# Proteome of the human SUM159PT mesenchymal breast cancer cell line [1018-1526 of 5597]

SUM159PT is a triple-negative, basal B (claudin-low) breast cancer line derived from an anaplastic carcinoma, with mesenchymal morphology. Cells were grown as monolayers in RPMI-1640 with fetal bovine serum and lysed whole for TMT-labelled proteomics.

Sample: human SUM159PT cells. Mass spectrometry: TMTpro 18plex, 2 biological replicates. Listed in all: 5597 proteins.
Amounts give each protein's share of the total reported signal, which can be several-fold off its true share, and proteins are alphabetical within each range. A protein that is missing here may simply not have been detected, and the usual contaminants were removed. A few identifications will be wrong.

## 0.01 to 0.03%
Aladin (AAAS); Acetoacetyl-CoA synthetase (AACS); Medium-chain specific acyl-CoA dehydrogenase, mitochondrial (ACADM); Acetyl-CoA acetyltransferase, mitochondrial (ACAT1); Acyl-coenzyme A thioesterase 9, mitochondrial (ACOT9); Peroxisomal acyl-coenzyme A oxidase 1 (ACOX1); Long-chain-fatty-acid--CoA ligase 1 (ACSL1); Actin, alpha skeletal muscle (ACTA1); Actin-related protein 10 (ACTR10); Alpha-centractin (ACTR1A); Adenosine kinase (ADK); Activity-dependent neuroprotector homeobox protein (ADNP); Adenylosuccinate lyase (ADSL); Afadin (AFDN); Alkyldihydroxyacetonephosphate synthase, peroxisomal (AGPS); Aminoacyl tRNA synthase complex-interacting multifunctional protein 2 (AIMP2); Adenylate kinase 2, mitochondrial (AK2); GTP:AMP phosphotransferase AK3, mitochondrial (AK3); A-kinase anchor protein 13 (AKAP13); A-kinase anchor protein 9 (AKAP9).
Aldo-keto reductase family 1 member A1 (AKR1A1); Aldo-keto reductase family 1 member B10 (AKR1B10); Aldehyde dehydrogenase family 3 member A2 (ALDH3A2); Methylmalonate-semialdehyde/malonate-semialdehyde dehydrogenase [acylating], mitochondrial (ALDH6A1); AMP deaminase 2 (AMPD2); Ankyrin repeat domain-containing protein 17 (ANKRD17); Anillin (ANLN); Annexin A7 (ANXA7); AP-1 complex subunit mu-1 (AP1M1); DNA repair nuclease/redox regulator APEX1 (APEX1); Adenine phosphoribosyltransferase (APRT); ADP-ribosylation factor 4 (ARF4); ADP-ribosylation factor GTPase-activating protein 2 (ARFGAP2); Brefeldin A-inhibited guanine nucleotide-exchange protein 1 (ARFGEF1); Rho GDP-dissociation inhibitor 1 (ARHGDIA); ADP-ribosylation factor-like protein 3 (ARL3); LisH domain-containing protein ARMC9 (ARMC9); Actin-related protein 2/3 complex subunit 1A (ARPC1A); Actin-related protein 2/3 complex subunit 5 (ARPC5); Probable bifunctional dTTP/UTP pyrophosphatase/methyltransferase protein (ASMTL).
Asparagine synthetase [glutamine-hydrolyzing] (ASNS); Argininosuccinate synthase (ASS1); Outer mitochondrial transmembrane helix translocase (ATAD1); Ubiquitin-like modifier-activating enzyme ATG7 (ATG7); Sodium/potassium-transporting ATPase subunit beta-3 (ATP1B3); ATP synthase F(0) complex subunit g, mitochondrial (ATP5MG); ATP synthase peripheral stalk subunit d, mitochondrial (ATP5PD); V-type proton ATPase catalytic subunit A (ATP6V1A); V-type proton ATPase subunit C 1 (ATP6V1C1); V-type proton ATPase subunit E 1 (ATP6V1E1); Transcriptional regulator ATRX (ATRX); Ataxin-10 (ATXN10); Large proline-rich protein BAG6 (BAG6); Bromodomain adjacent to zinc finger domain protein 1A (BAZ1A); B-cell receptor-associated protein 31 (BCAP31); BH3-interacting domain death agonist (BID); Myc box-dependent-interacting protein 1 (BIN1); Bleomycin hydrolase (BLMH); Bridge-like lipid transfer protein family member 2 (BLTP2); Ribosome biogenesis protein BOP1 (BOP1).
Golgi-resident adenosine 3',5'-bisphosphate 3'-phosphatase (BPNT2); Bystin (BYSL); Complement component 1 Q subcomponent-binding protein, mitochondrial (C1QBP); Complement C3 (C3); Histone-arginine methyltransferase CARM1 (CARM1); Calpastatin (CAST); Carbonyl reductase [NADPH] 3 (CBR3); PAT complex subunit CCDC47 (CCDC47); Coiled-coil domain-containing protein 6 (CCDC6); CD44 antigen (CD44); Cell division cycle protein 16 homolog (CDC16); CUB domain-containing protein 1 (CDCP1); Cyclin-dependent kinase 1 (CDK1); Cyclin-dependent kinase 5 (CDK5); CDK5 regulatory subunit-associated protein 3 (CDK5RAP3); Chromosome alignment-maintaining phosphoprotein 1 (CHAMP1); Cysteine and histidine-rich domain-containing protein 1 (CHORDC1); Carboxymethylenebutenolidase homolog (CMBL); CCR4-NOT transcription complex subunit 9 (CNOT9); Conserved oligomeric Golgi complex subunit 1 (COG1).
Collagen alpha-3(VI) chain (COL6A3); COP9 signalosome complex subunit 3 (COPS3); COP9 signalosome complex subunit 5 (COPS5); COP9 signalosome complex subunit 6 (COPS6); Cytochrome c oxidase subunit 5B, mitochondrial (COX5B); Copine-3 (CPNE3); Cleavage and polyadenylation specificity factor subunit 1 (CPSF1); Cleavage and polyadenylation specificity factor subunit 2 (CPSF2); Cleavage and polyadenylation specificity factor subunit 6 (CPSF6); Crooked neck-like protein 1 (CRNKL1); Quinone oxidoreductase (CRYZ); Cleavage stimulation factor subunit 3 (CSTF3); Beta-catenin-like protein 1 (CTNNBL1); CTP synthase 1 (CTPS1); CTP synthase 2 (CTPS2); Cullin-5 (CUL5); CWF19-like protein 1 (CWF19L1); Cytochrome c (CYCS); Cytoplasmic FMR1-interacting protein 1 (CYFIP1); Drebrin-like protein (DBNL).
DDB1- and CUL4-associated factor 1 (DCAF1); DCN1-like protein 1 (DCUN1D1); Probable ATP-dependent RNA helicase DDX10 (DDX10); ATP-dependent RNA helicase DDX39A (DDX39A); Spliceosome RNA helicase DDX39B (DDX39B); Probable ATP-dependent RNA helicase DDX41 (DDX41); ATP-dependent RNA helicase DDX42 (DDX42); Probable ATP-dependent RNA helicase DDX47 (DDX47); ATP-dependent RNA helicase DDX50 (DDX50); ATP-dependent RNA helicase DDX54 (DDX54); Deoxyribose-phosphate aldolase (DERA); DNA fragmentation factor subunit alpha (DFFA); ATP-dependent RNA helicase DHX8 (DHX8); Endoribonuclease Dicer (DICER1); Disco-interacting protein 2 homolog B (DIP2B); Dihydrolipoyl dehydrogenase, mitochondrial (DLD); DnaJ homolog subfamily A member 1 (DNAJA1); Dynamin-binding protein (DNMBP); Dedicator of cytokinesis protein 7 (DOCK7); Protein C-mannosyl-transferase DPY19L1 (DPY19L1).
Developmentally-regulated GTP-binding protein 2 (DRG2); Thymidylate kinase (DTYMK); Cytoplasmic dynein 2 heavy chain 1 (DYNC2H1); Polycomb protein EED (EED); Elongation factor 1-alpha 2 (EEF1A2); Peroxisomal bifunctional enzyme (EHHADH); Translation initiation factor eIF2B subunit alpha (EIF2B1); Eukaryotic translation initiation factor 3 subunit H (EIF3H); Eukaryotic translation initiation factor 3 subunit I (EIF3I); Eukaryotic initiation factor 4A-II (EIF4A2); Eukaryotic translation initiation factor 4B (EIF4B); Zinc phosphodiesterase ELAC protein 2 (ELAC2); ELAV-like protein 1 (ELAVL1); Echinoderm microtubule-associated protein-like 4 (EML4); Band 4.1-like protein 2 (EPB41L2); Epidermal growth factor receptor substrate 15 (EPS15); Erbin (ERBIN); General transcription and DNA repair factor IIH helicase/translocase subunit XPB (ERCC3); ERI1 exoribonuclease 3 (ERI3); Endoplasmic reticulum resident protein 29 (ERP29).
ESF1 homolog (ESF1); Exocyst complex component 3 (EXOC3); Exocyst complex component 8 (EXOC8); FAS-associated factor 1 (FAF1); Oxaloacetate tautomerase FAHD1, mitochondrial (FAHD1); Oxaloacetate tautomerase FAHD2A, mitochondrial (FAHD2A); Protein FAM50A (FAM50A); Protein FAM83H (FAM83H); Fanconi anemia group I protein (FANCI); F-BAR domain only protein 2 (FCHO2); Farnesyl pyrophosphate synthase (FDPS); Ferrochelatase, mitochondrial (FECH); Four and a half LIM domains protein 2 (FHL2); Pre-mRNA 3'-end-processing factor FIP1 (FIP1L1); Peptidyl-prolyl cis-trans isomerase FKBP8 (FKBP8); Fibronectin type III domain-containing protein 3B (FNDC3B); pre-rRNA 2'-O-ribose RNA methyltransferase FTSJ3 (FTSJ3); Far upstream element-binding protein 1 (FUBP1); Plasma alpha-L-fucosidase (FUCA2); RNA-binding protein FXR1 (FXR1).
UAP56-interacting factor (FYTTD1); Cyclin-G-associated kinase (GAK); N-acetylgalactosamine kinase (GALK2); Guanylate-binding protein 1 (GBP1); Guanylate-binding protein 2 (GBP2); Ribosome-releasing factor 2, mitochondrial (GFM2); Golgi apparatus protein 1 (GLG1); Glutamate dehydrogenase 1, mitochondrial (GLUD1); Guanine nucleotide-binding protein subunit alpha-11 (GNA11); Guanine nucleotide-binding protein-like 1 (GNL1); Nucleolar GTP-binding protein 2 (GNL2); Guanine nucleotide-binding protein-like 3-like protein (GNL3L); Golgin subfamily A member 2 (GOLGA2); Golgi-associated PDZ and coiled-coil motif-containing protein (GOPC); Aspartate aminotransferase, cytoplasmic (GOT1); Glycerol-3-phosphate dehydrogenase 1-like protein (GPD1L); Glycerol-3-phosphate dehydrogenase, mitochondrial (GPD2); Gephyrin (GPHN); COP9 signalosome complex subunit 1 (GPS1); Glyoxylate reductase/hydroxypyruvate reductase (GRHPR).
G-rich sequence factor 1 (GRSF1); Glutathione synthetase (GSS); Maleylacetoacetate isomerase (GSTZ1); General transcription factor 3C polypeptide 2 (GTF3C2); GTP-binding protein 10 (GTPBP10); Glycogenin-1 (GYG1); Histone H1.0 (H1-0); Hydroxyacyl-coenzyme A dehydrogenase, mitochondrial (HADH); Histidine--tRNA ligase, cytoplasmic (HARS1); Beta-hexosaminidase subunit alpha (HEXA); 3-hydroxyisobutyrate dehydrogenase, mitochondrial (HIBADH); Signal peptide peptidase (HM13); Hydroxymethylglutaryl-CoA synthase, cytoplasmic (HMGCS1); Non-histone chromosomal protein HMG-14 (HMGN1); Heterogeneous nuclear ribonucleoprotein A0 (HNRNPA0); Heterogeneous nuclear ribonucleoprotein H (HNRNPH1); Very-long-chain 3-oxoacyl-CoA reductase (HSD17B12); Heat shock 70 kDa protein 13 (HSPA13); Interferon-induced 35 kDa protein (IFI35); Insulin-like growth factor 2 mRNA-binding protein 2 (IGF2BP2).
Protein Red (IK); Integrator complex subunit 13 (INTS13); Integrator complex subunit 7 (INTS7); Isovaleryl-CoA dehydrogenase, mitochondrial (IVD); Voltage-gated potassium channel subunit beta-2 (KCNAB2); BTB/POZ domain-containing protein KCTD12 (KCTD12); Lysine-specific histone demethylase 1A (KDM1A); Lysine-specific demethylase 2A (KDM2A); Lysine-specific demethylase 3B (KDM3B); Chromosome-associated kinesin KIF4A (KIF4A); Lysosome-associated membrane glycoprotein 2 (LAMP2); La-related protein 4 (LARP4); Ribosomal biogenesis protein LAS1L (LAS1L); Galectin-3-binding protein (LGALS3BP); LIM domain and actin-binding protein 1 (LIMA1); Lysophospholipid acyltransferase 5 (LPCAT3); Alpha-2-macroglobulin receptor-associated protein (LRPAP1); Leucine-rich repeat-containing protein 40 (LRRC40); Leucine-rich repeat flightless-interacting protein 1 (LRRFIP1); Core histone macro-H2A.1 (MACROH2A1).
Melanoma-associated antigen D2 (MAGED2); Dual specificity mitogen-activated protein kinase kinase 1 (MAP2K1); Dual specificity mitogen-activated protein kinase kinase 3 (MAP2K3); Mitogen-activated protein kinase kinase kinase 7 (MAP3K7); Methionine adenosyltransferase 2 subunit beta (MAT2B); Mitochondrial antiviral-signaling protein (MAVS); Mediator of RNA polymerase II transcription subunit 1 (MED1); Mediator of RNA polymerase II transcription subunit 23 (MED23); LRP chaperone MESD (MESD); Mitofusin-1 (MFN1); MICAL-like protein 2 (MICALL2); Methylmalonyl-CoA mutase, mitochondrial (MMUT); Helicase MOV-10 (MOV10); Large ribosomal subunit protein uL15m (MRPL15); Small ribosomal subunit protein mS31 (MRPS31); mRNA turnover protein 4 homolog (MRTO4); DNA mismatch repair protein Msh2 (MSH2); Cytochrome c oxidase subunit 2 (MT-CO2); Metastasis-associated protein MTA1 (MTA1); Monofunctional C1-tetrahydrofolate synthase, mitochondrial (MTHFD1L).
Phosphatidylinositol-3,5-bisphosphate 3-phosphatase MTMR6 (MTMR6); Poly(A) RNA polymerase, mitochondrial (MTPAP); Myotrophin (MTPN); Myeloid-derived growth factor (MYDGF); Myosin-14 (MYH14); Myosin regulatory light chain 12B (MYL12B); N-alpha-acetyltransferase 25, NatB auxiliary subunit (NAA25); NEDD8-activating enzyme E1 regulatory subunit (NAE1); Nucleosome assembly protein 1-like 4 (NAP1L4); BOS complex subunit NCLN (NCLN); Nicastrin (NCSTN); Nucleoporin NDC1 (NDC1); Protein NDRG3 (NDRG3); NADH dehydrogenase [ubiquinone] flavoprotein 1, mitochondrial (NDUFV1); NADH dehydrogenase [ubiquinone] flavoprotein 2, mitochondrial (NDUFV2); Nuclear factor NF-kappa-B p100 subunit (NFKB2); NHL repeat-containing protein 2 (NHLRC2); MKI67 FHA domain-interacting nucleolar phosphoprotein (NIFK); NACHT, LRR and PYD domains-containing protein 2 (NLRP2); Nicotinamide N-methyltransferase (NNMT).
Nucleolar complex protein 4 homolog (NOC4L); Nucleolar protein 11 (NOL11); Nucleolar protein 6 (NOL6); Nucleolar protein 14 (NOP14); Nuclear protein localization protein 4 homolog (NPLOC4); Sterol-4-alpha-carboxylate 3-dehydrogenase, decarboxylating (NSDHL); Nucleobindin-2 (NUCB2); Cleavage and polyadenylation specificity factor subunit 5 (NUDT21); FMR1-interacting protein NUFIP2 (NUFIP2); Nuclear pore complex protein Nup153 (NUP153); Nucleoporin NUP188 (NUP188); Nuclear pore complex protein Nup214 (NUP214); Nuclear pore complex protein Nup50 (NUP50); Nucleoporin p54 (NUP54); Nuclear pore complex protein Nup88 (NUP88); Nuclear transport factor 2 (NUTF2); Nuclear valosin-containing protein-like (NVL); Protein O-GlcNAcase (OGA); Origin recognition complex subunit 3 (ORC3); Origin recognition complex subunit 5 (ORC5).
Oxysterol-binding protein-related protein 8 (OSBPL8); Serine/threonine-protein kinase OSR1 (OXSR1); Prolyl 3-hydroxylase 1 (P3H1); Prolyl 3-hydroxylase 2 (P3H2); Phosphofurin acidic cluster sorting protein 1 (PACS1); Platelet-activating factor acetylhydrolase IB subunit beta (PAFAH1B1); PALM2-AKAP2 fusion protein (PALM2AKAP2); Poly(A)-specific ribonuclease PARN (PARN); Lymphokine-activated killer T-cell-originated protein kinase (PBK); Phosphoenolpyruvate carboxykinase [GTP], mitochondrial (PCK2); Protein-L-isoaspartate(D-aspartate) O-methyltransferase (PCMT1); PEST proteolytic signal-containing nuclear protein (PCNP); Prenylcysteine oxidase 1 (PCYOX1); Programmed cell death protein 5 (PDCD5); 2',5'-phosphodiesterase 12 (PDE12); Protein disulfide-isomerase A5 (PDIA5); PDZ and LIM domain protein 5 (PDLIM5); PDZ and LIM domain protein 7 (PDLIM7); Proline-, glutamic acid- and leucine-rich protein 1 (PELP1); Pescadillo homolog (PES1).
Prefoldin subunit 2 (PFDN2); Profilin-2 (PFN2); Serine/threonine-protein phosphatase PGAM5, mitochondrial (PGAM5); Glycerol-3-phosphate phosphatase (PGP); Membrane-associated progesterone receptor component 1 (PGRMC1); Membrane-associated progesterone receptor component 2 (PGRMC2); PH-interacting protein (PHIP); Phosphatidylinositol transfer protein beta isoform (PITPNB); 1-phosphatidylinositol 4,5-bisphosphate phosphodiesterase beta-3 (PLCB3); Plexin-B2 (PLXNB2); Mitochondrial-processing peptidase subunit alpha (PMPCA); Pinin (PNN); RNA-binding protein PNO1 (PNO1); DNA polymerase delta subunit 3 (POLD3); DNA-directed RNA polymerase III subunit RPC5 (POLR3E); Inorganic pyrophosphatase 2, mitochondrial (PPA2); Suppressor of SWI4 1 homolog (PPAN); Liprin-beta-1 (PPFIBP1); Peptidyl-prolyl cis-trans isomerase H (PPIH); Protein phosphatase 1G (PPM1G).
Phostensin (PPP1R18); Serine/threonine-protein phosphatase 4 regulatory subunit 3A (PPP4R3A); Palmitoyl-protein thioesterase 1 (PPT1); Peroxiredoxin-4 (PRDX4); Phosphatidylinositol 3,4,5-trisphosphate-dependent Rac exchanger 1 protein (PREX1); cAMP-dependent protein kinase type II-alpha regulatory subunit (PRKAR2A); Protein kinase C alpha type (PRKCA); Protein arginine N-methyltransferase 5 (PRMT5); Serine/threonine-protein kinase PRP4 homolog (PRP4K); Pre-mRNA-processing factor 19 (PRPF19); U4/U6 small nuclear ribonucleoprotein Prp31 (PRPF31); U4/U6 small nuclear ribonucleoprotein Prp4 (PRPF4); Pre-mRNA-processing factor 40 homolog A (PRPF40A); Protein PRRC2A (PRRC2A); Proteasome subunit alpha type-2 (PSMA2); Proteasome subunit alpha type-3 (PSMA3); Proteasome subunit beta type-2 (PSMB2); Proteasome subunit beta type-3 (PSMB3); Proteasome subunit beta type-4 (PSMB4); 26S proteasome regulatory subunit 6B (PSMC4).
26S proteasome regulatory subunit 10B (PSMC6); 26S proteasome non-ATPase regulatory subunit 6 (PSMD6); Small ribosomal subunit protein mS39 (PTCD3); Prostaglandin E synthase 2 (PTGES2); Prostaglandin reductase 1 (PTGR1); Serine/threonine-protein phosphatase 2A activator (PTPA); Tyrosine-protein phosphatase non-receptor type 1 (PTPN1); Tyrosine-protein phosphatase non-receptor type 23 (PTPN23); Pumilio homolog 3 (PUM3); Pseudouridylate synthase 7 homolog (PUS7); Periodic tryptophan protein 2 homolog (PWP2); PX domain-containing protein kinase-like protein (PXK); KH domain-containing RNA-binding protein QKI (QKI); Ras-related protein Rab-10 (RAB10); Ras-related protein Rab-21 (RAB21); Rab3 GTPase-activating protein catalytic subunit (RAB3GAP1); Ras-related protein Rab-5C (RAB5C); Rab GTPase-activating protein 1 (RABGAP1); Double-strand-break repair protein rad21 homolog (RAD21); RNA-binding protein 14 (RBM14).
RNA-binding protein 34 (RBM34); Replication factor C subunit 1 (RFC1); Replication factor C subunit 5 (RFC5); Chaperone Ric-8A (RIC8A); Ribonuclease H2 subunit B (RNASEH2B); RNA polymerase II-associated protein 3 (RPAP3); Large ribosomal subunit protein eL19 (RPL19); Large ribosomal subunit protein eL21 (RPL21); Large ribosomal subunit protein uL24 (RPL26); Large ribosomal subunit protein eL27 (RPL27); Large ribosomal subunit protein eL30 (RPL30); Large ribosomal subunit protein eL32 (RPL32); Large ribosomal subunit protein eL34 (RPL34); Large ribosomal subunit protein uL29 (RPL35); Large ribosomal subunit protein eL33 (RPL35A); Large ribosomal subunit protein eL36 (RPL36); Large ribosomal subunit protein eL37 (RPL37); Ribonuclease P protein subunit p30 (RPP30); Small ribosomal subunit protein eS24 (RPS24); Regulatory-associated protein of mTOR (RPTOR).
U3 small nucleolar RNA-interacting protein 2 (RRP9); Ras suppressor protein 1 (RSU1); RNA polymerase-associated protein RTF1 homolog (RTF1); SUMO-activating enzyme subunit 1 (SAE1); Deoxynucleoside triphosphate triphosphohydrolase SAMHD1 (SAMHD1); NAD(+) hydrolase SARM1 (SARM1); SAP domain-containing ribonucleoprotein (SARNP); U4/U6.U5 tri-snRNP-associated protein 1 (SART1); Ribosome maturation protein SBDS (SBDS); Protein strawberry notch homolog 1 (SBNO1); Lysosome membrane protein 2 (SCARB2); Retinoid-inducible serine carboxypeptidase (SCPEP1); Protein scribble homolog (SCRIB); Secernin-1 (SCRN1); N-terminal kinase-like protein (SCYL1); SCY1-like protein 2 (SCYL2); 45 kDa calcium-binding protein (SDF4); Succinate dehydrogenase [ubiquinone] flavoprotein subunit, mitochondrial (SDHA); Vesicle-trafficking protein SEC22b (SEC22B); Protein transport protein Sec23B (SEC23B).
SEC23-interacting protein (SEC23IP); Translocation protein SEC63 homolog (SEC63); Septin-10 (SEPTIN10); Serpin B6 (SERPINB6); Adapter SH3BGRL (SH3BGRL); Endophilin-A2 (SH3GL1); Superkiller complex protein 2 (SKIC2); Superkiller complex protein 8 (SKIC8); Neutral amino acid transporter B(0) (SLC1A5); Tricarboxylate transport protein, mitochondrial (SLC25A1); Mitochondrial 2-oxoglutarate/malate carrier protein (SLC25A11); Mitochondrial glutamate carrier 1 (SLC25A22); ADP/ATP translocase 3 (SLC25A6); Solute carrier family 2, facilitated glucose transporter member 1 (SLC2A1); Kanadaptin (SLC4A1AP); SWI/SNF complex subunit SMARCC1 (SMARCC1); Spermine synthase (SMS); U2 small nuclear ribonucleoprotein A' (SNRPA1); Small nuclear ribonucleoprotein G (SNRPG); Sorting nexin-6 (SNX6).
Protein SON (SON); Sorbitol dehydrogenase (SORD); Spartin (SPART); Mitochondrial inner membrane m-AAA protease component paraplegin (SPG7); Serine palmitoyltransferase 1 (SPTLC1); Spermidine synthase (SRM); Signal recognition particle 14 kDa protein (SRP14); Signal recognition particle 9 kDa protein (SRP9); Signal transducing adapter molecule 1 (STAM); Syntaxin-binding protein 3 (STXBP3); SURP and G-patch domain-containing protein 2 (SUGP2); SUN domain-containing protein 1 (SUN1); Transcription elongation factor SPT6 (SUPT6H); ATP-dependent RNA helicase SUPV3L1, mitochondrial (SUPV3L1); Surfeit locus protein 4 (SURF4); Nesprin-1 (SYNE1); Synaptojanin-2 (SYNJ2); Protein TANC1 (TANC1); Serine/threonine-protein kinase TAO3 (TAOK3); Antigen peptide transporter 1 (TAP1).
Tapasin (TAPBP); TBC1 domain family member 15 (TBC1D15); TRPM8 channel-associated factor 1 (TCAF1); Testis-expressed protein 10 (TEX10); tRNA (32-2'-O)-methyltransferase regulator THADA (THADA); Thrombospondin-1 (THBS1); THO complex subunit 1 (THOC1); Thimet oligopeptidase (THOP1); tRNA (guanine(6)-N(2))-methyltransferase THUMP3 (THUMPD3); Tight junction protein 1 (TJP1); Transmembrane 9 superfamily member 3 (TM9SF3); Bax inhibitor 1 (TMBIM6); Transmembrane protein 214 (TMEM214); Transmembrane protein 43 (TMEM43); Tropomodulin-3 (TMOD3); Lamina-associated polypeptide 2, isoform alpha (TMPO); Protein O-mannosyl-transferase TMTC3 (TMTC3); Thioredoxin-related transmembrane protein 1 (TMX1); Tumor necrosis factor alpha-induced protein 2 (TNFAIP2); Mitochondrial import receptor subunit TOM22 homolog (TOMM22).
Mitochondrial import receptor subunit TOM40 homolog (TOMM40); TP53-binding protein 1 (TP53BP1); Trafficking protein particle complex subunit 11 (TRAPPC11); Tripartite motif-containing protein 16 (TRIM16); E3 ubiquitin-protein ligase TRIM47 (TRIM47); E3 ubiquitin-protein ligase TRIP12 (TRIP12); Pre-rRNA-processing protein TSR1 homolog (TSR1); Tubulin beta-3 chain (TUBB3); Tubulin beta-6 chain (TUBB6); Gamma-tubulin complex component 2 (TUBGCP2); Gamma-tubulin complex component 3 (TUBGCP3); Alpha-taxilin (TXLNA); Thioredoxin domain-containing protein 12 (TXNDC12); UDP-N-acetylhexosamine pyrophosphorylase (UAP1); SUMO-conjugating enzyme UBC9 (UBE2I); Ubiquitin-conjugating enzyme E2 N (UBE2N); Ubiquitin-protein ligase E3A (UBE3A); Ubiquitin-protein ligase E3C (UBE3C); Ubiquitin-like protein 4A (UBL4A); E3 ubiquitin-protein ligase UBR2 (UBR2).
Ubiquitin carboxyl-terminal hydrolase isozyme L5 (UCHL5); Regulator of nonsense transcripts 2 (UPF2); Cytochrome b-c1 complex subunit 7 (UQCRB); Cytochrome b-c1 complex subunit 1, mitochondrial (UQCRC1); Cytochrome b-c1 complex subunit Rieske, mitochondrial (UQCRFS1); Ubiquitin carboxyl-terminal hydrolase 10 (USP10); Ubiquitin carboxyl-terminal hydrolase 47 (USP47); Ubiquitin carboxyl-terminal hydrolase 5 (USP5); Ubiquitin carboxyl-terminal hydrolase 8 (USP8); Vasodilator-stimulated phosphoprotein (VASP); Synaptic vesicle membrane protein VAT-1 homolog (VAT1); Prefoldin subunit 3 (VBP1); Vacuolar protein sorting-associated protein 29 (VPS29); Vacuolar protein sorting-associated protein 4B (VPS4B); Syndetin (VPS50); Vacuolar protein sorting-associated protein 53 homolog (VPS53); Tryptophan--tRNA ligase, cytoplasmic (WARS1); WD repeat-containing protein 43 (WDR43); Serine/threonine-protein kinase WNK1 (WNK1); Pre-mRNA-splicing factor SYF1 (XAB2).
Xaa-Pro aminopeptidase 1 (XPNPEP1); Exportin-4 (XPO4); 5'-3' exoribonuclease 1 (XRN1); YLP motif-containing protein 1 (YLPM1); Zinc finger CCCH domain-containing protein 11A (ZC3H11A); CAAX prenyl protease 1 homolog (ZMPSTE24); Zinc finger MYM-type protein 4 (ZMYM4); Cytoplasmic 60S subunit biogenesis factor ZNF622 (ZNF622); Zyxin (ZYX).